## TG 20:4_38:5

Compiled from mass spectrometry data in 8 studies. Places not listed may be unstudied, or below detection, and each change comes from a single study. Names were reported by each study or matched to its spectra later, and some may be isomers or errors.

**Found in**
blood plasma (Homo sapiens); 2 studies
liver (Mus musculus); 2 studies
blood serum (Homo sapiens); 1 study
A549 cells (Homo sapiens); 1 study
bone marrow-derived macrophages (Mus musculus); 1 study
liver tumor (Mus musculus); 1 study

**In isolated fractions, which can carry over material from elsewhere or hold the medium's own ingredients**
SH-SY5Y cells, endolysosomes (Homo sapiens); 1 study

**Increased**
bone marrow-derived macrophages from male C57BL/6J mice | acetylated LDL preload vs untreated | 5.7x (n=4)
bone marrow-derived macrophages from male C57BL/6J mice | TLR3 ligand (48 h) vs untreated | 8.1x (n=4)
bone marrow-derived macrophages from male C57BL/6J mice | TLR4 ligand (48 h) vs untreated | 11x (n=4)
bone marrow-derived macrophages from male C57BL/6J mice | TLR2 ligand (48 h) vs no ligand, both preloaded with acetylated LDL | 1.6x (n=4); this study has 4 more such comparisons
bone marrow-derived macrophages differentiated in culture from C57BL/6J mice | TLR3 ligand (48 h) vs untreated | 15x (n=4)
bone marrow-derived macrophages differentiated in culture from C57BL/6J mice | TLR4 ligand (48 h) vs untreated | 2.8x (n=4)
bone marrow-derived macrophages from C57BL/6J mice | TLR3 ligand (48 h) vs untreated | 8.1x (n=4)
bone marrow-derived macrophages from C57BL/6J mice | TLR4 ligand (48 h) vs untreated | 3.8x (n=4)
liver of adult male C57BL/6N mice | high fat diet vs control diet, both PBS injected | 7.1x (n=4)
hepatocellular carcinoma tumor tissue of adult male C57BL/6N mice vs liver of adult male C57BL/6N mice | tumor vs adjacent liver, high fat diet with diethylnitrosamine | 3.3x (n=4)